Saccharomyces cerevisiae PLB1 Lysophospholipase 1

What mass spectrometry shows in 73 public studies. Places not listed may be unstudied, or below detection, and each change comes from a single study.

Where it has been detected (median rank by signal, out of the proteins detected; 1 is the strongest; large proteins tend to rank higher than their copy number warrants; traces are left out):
colonies: #880 of 2500 (1 study)
cultured cells: #1100 of 3200 (64 studies, middle half 840 to 1400)

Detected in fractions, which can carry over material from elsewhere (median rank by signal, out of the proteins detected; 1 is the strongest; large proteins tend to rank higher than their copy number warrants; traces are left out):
cultured cells, carbonate-washed membranes: #410 of 2900 (1 study)
cultured cells, insoluble fraction: #560 of 3000 (2 studies, 430 to 700)
cultured cells, crude membranes: #980 of 3500 (1 study)

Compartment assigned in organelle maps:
plasma membrane: yeast cells

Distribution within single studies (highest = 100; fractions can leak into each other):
fractions of cultured cells: ER membranes, Rtn1 immunoisolation 100, carbonate-washed membranes 90, crude membranes 38, whole 25
fractions of cultured cells: 100 kDa filter retentate 100, 50 kDa filter retentate 35, 30 kDa filter retentate 6

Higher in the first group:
tunicamycin (4 h) vs untreated, in wild-type Saccharomyces cerevisiae cells grown in SCD medium: 9.1-fold (n=4)
tunicamycin (2 h) vs untreated, in wild-type Saccharomyces cerevisiae cells grown in SCD medium: 2.1-fold (n=4)
rpn4 deletion vs wild type, both untreated, in wild-type Saccharomyces cerevisiae cells grown in SCD medium: 3.1-fold (n=4)
tunicamycin (4 h) vs untreated, in rpn4 deletion cells, in wild-type Saccharomyces cerevisiae cells grown in SCD medium: 2.6-fold (n=4)
nitrogen limitation (C/N 50) vs carbon limitation, in Saccharomyces cerevisiae chemostat cultures at dilution rate 0.2 per hour: 1.4-fold (n=2)
ups1Δ vs wild type, in Saccharomyces cerevisiae cells grown in synthetic complete glucose medium: 1.8-fold (n=4)
rrp6 deletion vs wild type, both naive, in Saccharomyces cerevisiae BY4741 rrp6 deletion cells vs Saccharomyces cerevisiae BY4741 wild-type cells: 1.7-fold (n=4)
nocodazole mitotic arrest (90 min) vs early S-phase (30 min) after release from G1, in W303 Saccharomyces cerevisiae cells synchronized in G1 with alpha factor and released: 1.8-fold (n=3)
41°C for 4 h vs 25°C, in wild-type, in Saccharomyces cerevisiae BY4741 cells grown in YPD: 1.9-fold (n=3)
2 h glycerol at 37°C vs glucose, wild type, in Saccharomyces cerevisiae BY4741 cells: 1.9-fold (n=4)
8 mM DTT (2 h) vs untreated, in whole-cell homogenate of Saccharomyces cerevisiae (strain SSY122) cells grown in SCD medium: quantified only in DTT (n=3)
2 ug/ml tunicamycin (3 h) vs untreated, in whole-cell homogenate of Saccharomyces cerevisiae (strain SSY122) cells grown in SCD medium: quantified only in tunicamycin (n=3)
ethanol vs glucose as carbon source, wild type, in Saccharomyces cerevisiae cells: 2.1-fold (n=4)
prior heat shock vs no heat shock, 1 h glucose starvation, in haploid Saccharomyces cerevisiae cells grown in SCD medium: 1.9-fold (n=4)
prior heat shock vs no heat shock, 20 h glucose starvation, in haploid Saccharomyces cerevisiae cells grown in SCD medium: 2.2-fold (n=4)
37 °C vs 23 °C in wild type, in mitochondria isolated from Saccharomyces cerevisiae YPH499 cells: 1.9-fold (n=4)
vps1 deletion vs wild type, in vacuoles isolated from Saccharomyces cerevisiae cells: 3.9-fold (n=3)

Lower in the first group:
2 h recovery vs YPE growth, wild type, in Saccharomyces cerevisiae cells: 1.7-fold (n=3)
desiccated and rehydrated soluble fraction vs total lysate, in clarified lysate of Saccharomyces cerevisiae BY4742 cells from log-phase culture: 1.6-fold (n=3)

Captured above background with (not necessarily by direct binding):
eGFP-Atg8 pull-down (wild-type Ede1) vs untagged control, in anti-GFP pull-downs from rapamycin-treated Saccharomyces cerevisiae cells: 3.1-fold (n=4)

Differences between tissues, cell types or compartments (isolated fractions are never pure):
Elo3-isolated ER membranes vs whole cell lysate, in Saccharomyces cerevisiae cells expressing Elo3 bait grown in SCD complete medium: 7-fold higher (n=3)
Rtn1-isolated ER membranes vs whole cell lysate, in Saccharomyces cerevisiae cells expressing Rtn1 bait grown in SCD complete medium: 6-fold higher (n=3)